## AT06125p (Dmel\CG6195), Drosophila melanogaster

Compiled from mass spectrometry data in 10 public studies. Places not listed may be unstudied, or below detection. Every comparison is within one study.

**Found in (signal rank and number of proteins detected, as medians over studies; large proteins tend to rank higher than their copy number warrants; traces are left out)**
• larva — no. 1300 of 5100 (2 studies, 1100 to 1400)
• S2R+ cells — no. 1200 of 4200 (1 study)
• testis — no. 1500 of 5700 (1 study)
• embryo — no. 820 of 1600 (1 study)
• prepupa — no. 1800 of 6900 (1 study)
• head — no. 2800 of 5800 (2 studies, 2500 to 3100)

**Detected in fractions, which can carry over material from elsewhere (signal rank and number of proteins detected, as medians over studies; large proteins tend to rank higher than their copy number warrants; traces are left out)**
• L2-4 cells, soluble nuclear extract — no. 500 of 3800 (1 study)
• L2-4 cells, chromatin — no. 820 of 3400 (1 study)

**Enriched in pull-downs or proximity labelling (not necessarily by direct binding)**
• NeutrAvidin pull-downs of biotinylated proteins from fat body of Drosophila melanogaster larvae 0 h after wing imaginal disc ablation; cytosolic V5-TurboID vs lacZ without TurboID: 3.5× (n=3)
• streptavidin pull-downs from testes lysates of Drosophila expressing GFP nanobody-TurboID; Cmb:GFP with GFP nanobody-TurboID vs flies without Cmb:GFP: 2.4× (n=3)